# CCL7 (C-C motif chemokine 7) in Homo sapiens

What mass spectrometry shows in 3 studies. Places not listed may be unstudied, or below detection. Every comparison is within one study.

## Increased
CHIR99021 plus IFN-gamma vs untreated — concentrated conditioned medium of human bone marrow-derived multipotent stromal cells cultured in serum-free medium — quantified only in CHIR + IFN-gamma (n=4)
TGF-β1 vs untreated — conditioned medium of human LX-2 hepatic stellate cell line — 3.7-fold (n=4)
IL-1β priming vs unprimed — conditioned medium of placenta-derived mesenchymal stromal cells from human donors — 7.6-fold (n=3)